Whole-cell proteome of wild-type immortalized mouse embryonic fibroblasts expressing a lysosome tag (rows 1–164 of 8241)

Embryonic fibroblasts from a wild-type mouse embryo were immortalized with SV40 large T antigen and engineered to stably express LysoTag, an HA-tagged version of the lysosomal membrane protein TMEM192 used to purify lysosomes. This lysate is the whole-cell input taken before lysosome purification, and its cells are the littermate controls for knock-in cells carrying the Parkinson's disease mutation D620N in the retromer subunit VPS35.

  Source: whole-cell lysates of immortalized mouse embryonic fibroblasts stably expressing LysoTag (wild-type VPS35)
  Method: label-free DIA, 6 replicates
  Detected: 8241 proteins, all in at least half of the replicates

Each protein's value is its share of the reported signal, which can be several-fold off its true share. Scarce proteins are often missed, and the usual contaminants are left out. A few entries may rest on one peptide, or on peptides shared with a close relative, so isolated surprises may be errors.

{"Rank": 1, "Gene": "Eef1a1/Eef1a2", "Accession": "P10126", "Protein": "Elongation factor 1-alpha 1", "Amount (%)": 1.7}
{"Rank": 2, "Gene": "H4c1", "Accession": "P62806", "Protein": "Histone H4", "Amount (%)": 1.6}
{"Rank": 3, "Gene": "H3-5/H3c1/H3c2/…", "Accession": "P02301", "Protein": "Histone H3.3C", "Amount (%)": 1.5}
{"Rank": 4, "Gene": "Ppia", "Accession": "P17742", "Protein": "Peptidyl-prolyl cis-trans isomerase A", "Amount (%)": 0.97}
{"Rank": 5, "Gene": "H1-2/H1-4/H1-3", "Accession": "P15864", "Protein": "Histone H1.2", "Amount (%)": 0.81}
{"Rank": 6, "Gene": "Gapdh", "Accession": "P16858", "Protein": "Glyceraldehyde-3-phosphate dehydrogenase", "Amount (%)": 0.79}
{"Rank": 7, "Gene": "Hsp90ab1", "Accession": "P11499", "Protein": "Heat shock protein HSP 90-beta", "Amount (%)": 0.77}
{"Rank": 8, "Gene": "Tuba3a/Tuba4a/Tuba1c/…", "Accession": "P05214", "Protein": "Tubulin alpha-3 chain", "Amount (%)": 0.77}
{"Rank": 9, "Gene": "Hsp90aa1/Hsp90ab1", "Accession": "P07901", "Protein": "Heat shock protein HSP 90-alpha", "Amount (%)": 0.76}
{"Rank": 10, "Gene": "Rps27a/Uba52", "Accession": "P62983", "Protein": "Ubiquitin-ribosomal protein eS31 fusion protein", "Amount (%)": 0.73}
{"Rank": 11, "Gene": "Tpm3/Tpm1/Tpm2", "Accession": "P21107", "Protein": "Tropomyosin alpha-3 chain", "Amount (%)": 0.67}
{"Rank": 12, "Gene": "H1-5", "Accession": "P43276", "Protein": "Histone H1.5", "Amount (%)": 0.66}
{"Rank": 13, "Gene": "Pdia3", "Accession": "P27773", "Protein": "Protein disulfide-isomerase A3", "Amount (%)": 0.6}
{"Rank": 14, "Gene": "Hspa1l/Hspa2/Hspa1b/…", "Accession": "P16627", "Protein": "Heat shock 70 kDa protein 1-like", "Amount (%)": 0.56}
{"Rank": 15, "Gene": "Lgals1", "Accession": "P16045", "Protein": "Galectin-1", "Amount (%)": 0.54}
{"Rank": 16, "Gene": "Vim", "Accession": "P20152", "Protein": "Vimentin", "Amount (%)": 0.54}
{"Rank": 17, "Gene": "Fn1", "Accession": "P11276", "Protein": "Fibronectin", "Amount (%)": 0.53}
{"Rank": 18, "Gene": "Actb/Actg1", "Accession": "P60710", "Protein": "Actin, cytoplasmic 1", "Amount (%)": 0.51}
{"Rank": 19, "Gene": "Tubb1/Tubb4b/Tubb5/…", "Accession": "A2AQ07", "Protein": "Tubulin beta-1 chain", "Amount (%)": 0.5}
{"Rank": 20, "Gene": "Hsp90b1", "Accession": "P08113", "Protein": "Endoplasmin", "Amount (%)": 0.49}
{"Rank": 21, "Gene": "H2bc7/H2bc3/H2bc18/…", "Accession": "P10853", "Protein": "Histone H2B type 1-F/J/L", "Amount (%)": 0.48}
{"Rank": 22, "Gene": "Slc25a4/Slc25a5/Slc25a31", "Accession": "P48962", "Protein": "ADP/ATP translocase 1", "Amount (%)": 0.42}
{"Rank": 23, "Gene": "Hspa8", "Accession": "P63017", "Protein": "Heat shock cognate 71 kDa protein", "Amount (%)": 0.39}
{"Rank": 24, "Gene": "Pfn1", "Accession": "P62962", "Protein": "Profilin-1", "Amount (%)": 0.39}
{"Rank": 25, "Gene": "H1-4", "Accession": "P43274", "Protein": "Histone H1.4", "Amount (%)": 0.39}
{"Rank": 26, "Gene": "Hspa5", "Accession": "P20029", "Protein": "Endoplasmic reticulum chaperone BiP", "Amount (%)": 0.38}
{"Rank": 27, "Gene": "Pkm", "Accession": "P52480", "Protein": "Pyruvate kinase PKM", "Amount (%)": 0.37}
{"Rank": 28, "Gene": "Hnrnpa2b1", "Accession": "O88569", "Protein": "Heterogeneous nuclear ribonucleoproteins A2/B1", "Amount (%)": 0.37}
{"Rank": 29, "Gene": "Calr", "Accession": "P14211", "Protein": "Calreticulin", "Amount (%)": 0.35}
{"Rank": 30, "Gene": "Flna", "Accession": "Q8BTM8", "Protein": "Filamin-A", "Amount (%)": 0.35}
{"Rank": 31, "Gene": "Rps16", "Accession": "P14131", "Protein": "Small ribosomal subunit protein uS9", "Amount (%)": 0.34}
{"Rank": 32, "Gene": "Serpinh1", "Accession": "P19324", "Protein": "Serpin H1", "Amount (%)": 0.33}
{"Rank": 33, "Gene": "Nme1/Nme2", "Accession": "P15532", "Protein": "Nucleoside diphosphate kinase A", "Amount (%)": 0.33}
{"Rank": 34, "Gene": "Lmna", "Accession": "P48678", "Protein": "Prelamin-A/C", "Amount (%)": 0.33}
{"Rank": 35, "Gene": "Tuba1c", "Accession": "P68373", "Protein": "Tubulin alpha-1C chain", "Amount (%)": 0.33}
{"Rank": 36, "Gene": "Tubb5/Tubb2a/Tubb2b/…", "Accession": "P99024", "Protein": "Tubulin beta-5 chain", "Amount (%)": 0.31}
{"Rank": 37, "Gene": "Rpl22", "Accession": "P67984", "Protein": "Large ribosomal subunit protein eL22", "Amount (%)": 0.3}
{"Rank": 38, "Gene": "Tagln2", "Accession": "Q9WVA4", "Protein": "Transgelin-2", "Amount (%)": 0.29}
{"Rank": 39, "Gene": "Atp5f1b", "Accession": "P56480", "Protein": "ATP synthase F(1) complex catalytic subunit beta, mitochondrial", "Amount (%)": 0.29}
{"Rank": 40, "Gene": "Hnrnpa3", "Accession": "Q8BG05", "Protein": "Heterogeneous nuclear ribonucleoprotein A3", "Amount (%)": 0.29}
{"Rank": 41, "Gene": "Eif4a2/Eif4a1/Eif4a3", "Accession": "P10630", "Protein": "Eukaryotic initiation factor 4A-II", "Amount (%)": 0.28}
{"Rank": 42, "Gene": "Hspa2/Hspa8", "Accession": "P17156", "Protein": "Heat shock-related 70 kDa protein 2", "Amount (%)": 0.28}
{"Rank": 43, "Gene": "Prdx1", "Accession": "P35700", "Protein": "Peroxiredoxin-1", "Amount (%)": 0.28}
{"Rank": 44, "Gene": "Tubb4b/Tubb5/Tubb2a/…", "Accession": "P68372", "Protein": "Tubulin beta-4B chain", "Amount (%)": 0.27}
{"Rank": 45, "Gene": "P4hb", "Accession": "P09103", "Protein": "Protein disulfide-isomerase", "Amount (%)": 0.27}
{"Rank": 46, "Gene": "Rps18", "Accession": "P62270", "Protein": "Small ribosomal subunit protein uS13", "Amount (%)": 0.26}
{"Rank": 47, "Gene": "Slc25a5", "Accession": "P51881", "Protein": "ADP/ATP translocase 2", "Amount (%)": 0.25}
{"Rank": 48, "Gene": "Eno1", "Accession": "P17182", "Protein": "Alpha-enolase", "Amount (%)": 0.25}
{"Rank": 49, "Gene": "Rpl13", "Accession": "P47963", "Protein": "Large ribosomal subunit protein eL13", "Amount (%)": 0.24}
{"Rank": 50, "Gene": "Rps9", "Accession": "Q6ZWN5", "Protein": "Small ribosomal subunit protein uS4", "Amount (%)": 0.24}
{"Rank": 51, "Gene": "Rpl7a", "Accession": "P12970", "Protein": "Large ribosomal subunit protein eL8", "Amount (%)": 0.24}
{"Rank": 52, "Gene": "Rab12/Rab8a/Rab4a/…", "Accession": "P35283", "Protein": "Ras-related protein Rab-12", "Amount (%)": 0.24}
{"Rank": 53, "Gene": "Rps14", "Accession": "P62264", "Protein": "Small ribosomal subunit protein uS11", "Amount (%)": 0.24}
{"Rank": 54, "Gene": "Hnrnpa1", "Accession": "P49312", "Protein": "Heterogeneous nuclear ribonucleoprotein A1", "Amount (%)": 0.23}
{"Rank": 55, "Gene": "Col1a1", "Accession": "P11087", "Protein": "Collagen alpha-1(I) chain", "Amount (%)": 0.23}
{"Rank": 56, "Gene": "Eef2", "Accession": "P58252", "Protein": "Elongation factor 2", "Amount (%)": 0.23}
{"Rank": 57, "Gene": "Rps6", "Accession": "P62754", "Protein": "Small ribosomal subunit protein eS6", "Amount (%)": 0.22}
{"Rank": 58, "Gene": "Rtn4", "Accession": "Q99P72", "Protein": "Reticulon-4", "Amount (%)": 0.22}
{"Rank": 59, "Gene": "H2ax/Hist1h2af", "Accession": "P27661", "Protein": "Histone H2AX", "Amount (%)": 0.22}
{"Rank": 60, "Gene": "Rps4x", "Accession": "P62702", "Protein": "Small ribosomal subunit protein eS4", "Amount (%)": 0.22}
{"Rank": 61, "Gene": "Actn4/Actn1", "Accession": "P57780", "Protein": "Alpha-actinin-4", "Amount (%)": 0.22}
{"Rank": 62, "Gene": "Atp5f1a", "Accession": "Q03265", "Protein": "ATP synthase F(1) complex subunit alpha, mitochondrial", "Amount (%)": 0.22}
{"Rank": 63, "Gene": "Ldha", "Accession": "P06151", "Protein": "L-lactate dehydrogenase A chain", "Amount (%)": 0.21}
{"Rank": 64, "Gene": "Isg15", "Accession": "Q64339", "Protein": "Ubiquitin-like protein ISG15", "Amount (%)": 0.21}
{"Rank": 65, "Gene": "Ezr/Msn/Rdx", "Accession": "P26040", "Protein": "Ezrin", "Amount (%)": 0.21}
{"Rank": 66, "Gene": "Rpl18", "Accession": "P35980", "Protein": "Large ribosomal subunit protein eL18", "Amount (%)": 0.21}
{"Rank": 67, "Gene": "Myh9", "Accession": "Q8VDD5", "Protein": "Myosin-9", "Amount (%)": 0.21}
{"Rank": 68, "Gene": "Ppib", "Accession": "P24369", "Protein": "Peptidyl-prolyl cis-trans isomerase B", "Amount (%)": 0.21}
{"Rank": 69, "Gene": "Calu", "Accession": "O35887", "Protein": "Calumenin", "Amount (%)": 0.21}
{"Rank": 70, "Gene": "Tagln", "Accession": "P37804", "Protein": "Transgelin", "Amount (%)": 0.2}
{"Rank": 71, "Gene": "Rps15a", "Accession": "P62245", "Protein": "Small ribosomal subunit protein uS8", "Amount (%)": 0.2}
{"Rank": 72, "Gene": "Rpsa", "Accession": "P14206", "Protein": "Small ribosomal subunit protein uS2", "Amount (%)": 0.2}
{"Rank": 73, "Gene": "Rps3a", "Accession": "P97351", "Protein": "Small ribosomal subunit protein eS1", "Amount (%)": 0.2}
{"Rank": 74, "Gene": "Rpl23a", "Accession": "P62751", "Protein": "Large ribosomal subunit protein uL23", "Amount (%)": 0.2}
{"Rank": 75, "Gene": "Prph/Vim/Des", "Accession": "P15331", "Protein": "Peripherin", "Amount (%)": 0.19}
{"Rank": 76, "Gene": "Anxa5", "Accession": "P48036", "Protein": "Annexin A5", "Amount (%)": 0.19}
{"Rank": 77, "Gene": "Rps2", "Accession": "P25444", "Protein": "Small ribosomal subunit protein uS5", "Amount (%)": 0.19}
{"Rank": 78, "Gene": "Rpl31", "Accession": "P62900", "Protein": "Large ribosomal subunit protein eL31", "Amount (%)": 0.19}
{"Rank": 79, "Gene": "Ran", "Accession": "P62827", "Protein": "GTP-binding nuclear protein Ran", "Amount (%)": 0.19}
{"Rank": 80, "Gene": "Rps3", "Accession": "P62908", "Protein": "Small ribosomal subunit protein uS3", "Amount (%)": 0.19}
{"Rank": 81, "Gene": "Rps8", "Accession": "P62242", "Protein": "Small ribosomal subunit protein eS8", "Amount (%)": 0.19}
{"Rank": 82, "Gene": "Anxa2", "Accession": "P07356", "Protein": "Annexin A2", "Amount (%)": 0.19}
{"Rank": 83, "Gene": "Hspa9", "Accession": "P38647", "Protein": "Stress-70 protein, mitochondrial", "Amount (%)": 0.18}
{"Rank": 84, "Gene": "Mocs3", "Accession": "A2BDX3", "Protein": "Adenylyltransferase and sulfurtransferase MOCS3", "Amount (%)": 0.18}
{"Rank": 85, "Gene": "Aldoa", "Accession": "P05064", "Protein": "Fructose-bisphosphate aldolase A", "Amount (%)": 0.18}
{"Rank": 86, "Gene": "Ncl", "Accession": "P09405", "Protein": "Nucleolin", "Amount (%)": 0.18}
{"Rank": 87, "Gene": "Rack1", "Accession": "P68040", "Protein": "Small ribosomal subunit protein RACK1", "Amount (%)": 0.18}
{"Rank": 88, "Gene": "Map3k19", "Accession": "E9Q3S4", "Protein": "Mitogen-activated protein kinase kinase kinase 19", "Amount (%)": 0.18}
{"Rank": 89, "Gene": "Rpl27", "Accession": "P61358", "Protein": "Large ribosomal subunit protein eL27", "Amount (%)": 0.18}
{"Rank": 90, "Gene": "Flnb/Flna/Flnc", "Accession": "Q80X90", "Protein": "Filamin-B", "Amount (%)": 0.18}
{"Rank": 91, "Gene": "Rps11", "Accession": "P62281", "Protein": "Small ribosomal subunit protein uS17", "Amount (%)": 0.18}
{"Rank": 92, "Gene": "Hnrnpk", "Accession": "P61979", "Protein": "Heterogeneous nuclear ribonucleoprotein K", "Amount (%)": 0.18}
{"Rank": 93, "Gene": "Rpl14", "Accession": "Q9CR57", "Protein": "Large ribosomal subunit protein eL14", "Amount (%)": 0.17}
{"Rank": 94, "Gene": "Rpl35", "Accession": "Q6ZWV7", "Protein": "Large ribosomal subunit protein uL29", "Amount (%)": 0.17}
{"Rank": 95, "Gene": "Rpl6", "Accession": "P47911", "Protein": "Large ribosomal subunit protein eL6", "Amount (%)": 0.17}
{"Rank": 96, "Gene": "Rps21", "Accession": "Q9CQR2", "Protein": "Small ribosomal subunit protein eS21", "Amount (%)": 0.17}
{"Rank": 97, "Gene": "Hspe1", "Accession": "Q64433", "Protein": "10 kDa heat shock protein, mitochondrial", "Amount (%)": 0.17}
{"Rank": 98, "Gene": "Tpm1/Tpm2", "Accession": "P58771", "Protein": "Tropomyosin alpha-1 chain", "Amount (%)": 0.16}
{"Rank": 99, "Gene": "Nme2", "Accession": "Q01768", "Protein": "Nucleoside diphosphate kinase B", "Amount (%)": 0.16}
{"Rank": 100, "Gene": "Rps26", "Accession": "P62855", "Protein": "Small ribosomal subunit protein eS26", "Amount (%)": 0.16}
{"Rank": 101, "Gene": "Rpl10a", "Accession": "P53026", "Protein": "Large ribosomal subunit protein uL1", "Amount (%)": 0.16}
{"Rank": 102, "Gene": "Npc2", "Accession": "Q9Z0J0", "Protein": "NPC intracellular cholesterol transporter 2", "Amount (%)": 0.16}
{"Rank": 103, "Gene": "Rpl15", "Accession": "Q9CZM2", "Protein": "Large ribosomal subunit protein eL15", "Amount (%)": 0.16}
{"Rank": 104, "Gene": "Rpl4", "Accession": "Q9D8E6", "Protein": "Large ribosomal subunit protein uL4", "Amount (%)": 0.16}
{"Rank": 105, "Gene": "Rpl27a", "Accession": "P14115", "Protein": "Large ribosomal subunit protein uL15", "Amount (%)": 0.16}
{"Rank": 106, "Gene": "Rps28", "Accession": "P62858", "Protein": "Small ribosomal subunit protein eS28", "Amount (%)": 0.16}
{"Rank": 107, "Gene": "Des", "Accession": "P31001", "Protein": "Desmin", "Amount (%)": 0.16}
{"Rank": 108, "Gene": "Rpl7", "Accession": "P14148", "Protein": "Large ribosomal subunit protein uL30", "Amount (%)": 0.15}
{"Rank": 109, "Gene": "Rps13", "Accession": "P62301", "Protein": "Small ribosomal subunit protein uS15", "Amount (%)": 0.15}
{"Rank": 110, "Gene": "Eftud2/Eef2", "Accession": "O08810", "Protein": "116 kDa U5 small nuclear ribonucleoprotein component", "Amount (%)": 0.15}
{"Rank": 111, "Gene": "Tuba4a/Tuba1c/Tubal3", "Accession": "P68368", "Protein": "Tubulin alpha-4A chain", "Amount (%)": 0.15}
{"Rank": 112, "Gene": "Eif4a1", "Accession": "P60843", "Protein": "Eukaryotic initiation factor 4A-I", "Amount (%)": 0.15}
{"Rank": 113, "Gene": "Rab8a/Rab10/Rab8b/…", "Accession": "P55258", "Protein": "Ras-related protein Rab-8A", "Amount (%)": 0.15}
{"Rank": 114, "Gene": "Myh10/Myh9", "Accession": "Q61879", "Protein": "Myosin-10", "Amount (%)": 0.15}
{"Rank": 115, "Gene": "Atp1a1", "Accession": "Q8VDN2", "Protein": "Sodium/potassium-transporting ATPase subunit alpha-1", "Amount (%)": 0.15}
{"Rank": 116, "Gene": "Rps12", "Accession": "P63323", "Protein": "Small ribosomal subunit protein eS12", "Amount (%)": 0.15}
{"Rank": 117, "Gene": "Rps25", "Accession": "P62852", "Protein": "Small ribosomal subunit protein eS25", "Amount (%)": 0.15}
{"Rank": 118, "Gene": "Rpl13a", "Accession": "P19253", "Protein": "Large ribosomal subunit protein uL13", "Amount (%)": 0.15}
{"Rank": 119, "Gene": "Rps23", "Accession": "P62267", "Protein": "Small ribosomal subunit protein uS12", "Amount (%)": 0.15}
{"Rank": 120, "Gene": "Ybx1", "Accession": "P62960", "Protein": "Y-box-binding protein 1", "Amount (%)": 0.15}
{"Rank": 121, "Gene": "Cnn2/Cnn3", "Accession": "Q08093", "Protein": "Calponin-2", "Amount (%)": 0.14}
{"Rank": 122, "Gene": "Myl12b/Myl9", "Accession": "Q3THE2", "Protein": "Myosin regulatory light chain 12B", "Amount (%)": 0.14}
{"Rank": 123, "Gene": "Hnrnpu", "Accession": "Q8VEK3", "Protein": "Heterogeneous nuclear ribonucleoprotein U", "Amount (%)": 0.14}
{"Rank": 124, "Gene": "Srsf3", "Accession": "P84104", "Protein": "Serine/arginine-rich splicing factor 3", "Amount (%)": 0.14}
{"Rank": 125, "Gene": "Pdia6", "Accession": "Q922R8", "Protein": "Protein disulfide-isomerase A6", "Amount (%)": 0.14}
{"Rank": 126, "Gene": "Hspd1", "Accession": "P63038", "Protein": "60 kDa heat shock protein, mitochondrial", "Amount (%)": 0.14}
{"Rank": 127, "Gene": "Lmnb1/Lmnb2/Lmna", "Accession": "P14733", "Protein": "Lamin-B1", "Amount (%)": 0.14}
{"Rank": 128, "Gene": "Wdr1", "Accession": "O88342", "Protein": "WD repeat-containing protein 1", "Amount (%)": 0.14}
{"Rank": 129, "Gene": "Slc25a3", "Accession": "Q8VEM8", "Protein": "Solute carrier family 25 member 3", "Amount (%)": 0.14}
{"Rank": 130, "Gene": "Rpl12", "Accession": "P35979", "Protein": "Large ribosomal subunit protein uL11", "Amount (%)": 0.14}
{"Rank": 131, "Gene": "Rpl8", "Accession": "P62918", "Protein": "Large ribosomal subunit protein uL2", "Amount (%)": 0.14}
{"Rank": 132, "Gene": "Vcl", "Accession": "Q64727", "Protein": "Vinculin", "Amount (%)": 0.14}
{"Rank": 133, "Gene": "Rpl19", "Accession": "P84099", "Protein": "Large ribosomal subunit protein eL19", "Amount (%)": 0.14}
{"Rank": 134, "Gene": "Eef1g", "Accession": "Q9D8N0", "Protein": "Elongation factor 1-gamma", "Amount (%)": 0.13}
{"Rank": 135, "Gene": "Cs", "Accession": "Q9CZU6", "Protein": "Citrate synthase, mitochondrial", "Amount (%)": 0.13}
{"Rank": 136, "Gene": "Rpl5", "Accession": "P47962", "Protein": "Large ribosomal subunit protein uL18", "Amount (%)": 0.13}
{"Rank": 137, "Gene": "Ifitm2/Ifitm3", "Accession": "Q99J93", "Protein": "Interferon-induced transmembrane protein 2", "Amount (%)": 0.13}
{"Rank": 138, "Gene": "Rpl11", "Accession": "Q9CXW4", "Protein": "Large ribosomal subunit protein uL5", "Amount (%)": 0.13}
{"Rank": 139, "Gene": "Tcea1", "Accession": "P10711", "Protein": "Transcription elongation factor A protein 1", "Amount (%)": 0.13}
{"Rank": 140, "Gene": "Mdh2", "Accession": "P08249", "Protein": "Malate dehydrogenase, mitochondrial", "Amount (%)": 0.13}
{"Rank": 141, "Gene": "Cfl1/Cfl2", "Accession": "P18760", "Protein": "Cofilin-1", "Amount (%)": 0.13}
{"Rank": 142, "Gene": "Pcbp1", "Accession": "P60335", "Protein": "Poly(rC)-binding protein 1", "Amount (%)": 0.13}
{"Rank": 143, "Gene": "Sfpq/Nono", "Accession": "Q8VIJ6", "Protein": "Splicing factor, proline- and glutamine-rich", "Amount (%)": 0.13}
{"Rank": 144, "Gene": "Rpl26", "Accession": "P61255", "Protein": "Large ribosomal subunit protein uL24", "Amount (%)": 0.13}
{"Rank": 145, "Gene": "Rpl24", "Accession": "Q8BP67", "Protein": "Large ribosomal subunit protein eL24", "Amount (%)": 0.13}
{"Rank": 146, "Gene": "Pgam1", "Accession": "Q9DBJ1", "Protein": "Phosphoglycerate mutase 1", "Amount (%)": 0.13}
{"Rank": 147, "Gene": "Rpl10", "Accession": "Q6ZWV3", "Protein": "Large ribosomal subunit protein uL16", "Amount (%)": 0.13}
{"Rank": 148, "Gene": "Rps29", "Accession": "P62274", "Protein": "Small ribosomal subunit protein uS14", "Amount (%)": 0.12}
{"Rank": 149, "Gene": "Ywhaz", "Accession": "P63101", "Protein": "14-3-3 protein zeta/delta", "Amount (%)": 0.12}
{"Rank": 150, "Gene": "Vcp", "Accession": "Q01853", "Protein": "Transitional endoplasmic reticulum ATPase", "Amount (%)": 0.12}
{"Rank": 151, "Gene": "Ddx17/Ddx5", "Accession": "Q501J6", "Protein": "Probable ATP-dependent RNA helicase DDX17", "Amount (%)": 0.12}
{"Rank": 152, "Gene": "Fau", "Accession": "P62862", "Protein": "Ubiquitin-like FUBI-ribosomal protein eS30 fusion protein", "Amount (%)": 0.12}
{"Rank": 153, "Gene": "Rpl35a", "Accession": "O55142", "Protein": "Large ribosomal subunit protein eL33", "Amount (%)": 0.12}
{"Rank": 154, "Gene": "Myl6/Myl6b", "Accession": "Q60605", "Protein": "Myosin light polypeptide 6", "Amount (%)": 0.12}
{"Rank": 155, "Gene": "Sfn/Ywhag/Ywhae/…", "Accession": "O70456", "Protein": "14-3-3 protein sigma", "Amount (%)": 0.12}
{"Rank": 156, "Gene": "Rplp0", "Accession": "P14869", "Protein": "Large ribosomal subunit protein uL10", "Amount (%)": 0.12}
{"Rank": 157, "Gene": "Pcbp3/Pcbp1/Pcbp2", "Accession": "P57722", "Protein": "Poly(rC)-binding protein 3", "Amount (%)": 0.12}
{"Rank": 158, "Gene": "Hnrnpd", "Accession": "Q60668", "Protein": "Heterogeneous nuclear ribonucleoprotein D0", "Amount (%)": 0.12}
{"Rank": 159, "Gene": "Hmgb2/Hmgb1", "Accession": "P30681", "Protein": "High mobility group protein B2", "Amount (%)": 0.12}
{"Rank": 160, "Gene": "Rps7", "Accession": "P62082", "Protein": "Small ribosomal subunit protein eS7", "Amount (%)": 0.11}
{"Rank": 161, "Gene": "Tpm4", "Accession": "Q6IRU2", "Protein": "Tropomyosin alpha-4 chain", "Amount (%)": 0.11}
{"Rank": 162, "Gene": "Cyb5r3", "Accession": "Q9DCN2", "Protein": "NADH-cytochrome b5 reductase 3", "Amount (%)": 0.11}
{"Rank": 163, "Gene": "Arhgdia", "Accession": "Q99PT1", "Protein": "Rho GDP-dissociation inhibitor 1", "Amount (%)": 0.11}
{"Rank": 164, "Gene": "S100a4", "Accession": "P07091", "Protein": "Protein S100-A4", "Amount (%)": 0.11}

Cytoskeletal proteins (actins, tubulins, tropomyosins, vimentin), histones and chaperones dominate, as expected for proliferating cultured cells. Fibronectin, galectin-1 and the collagen chaperone serpin H1 rank high, consistent with a matrix-secreting fibroblast. The six replicates are technical repeats from a single immortalized cell line, not independent animals.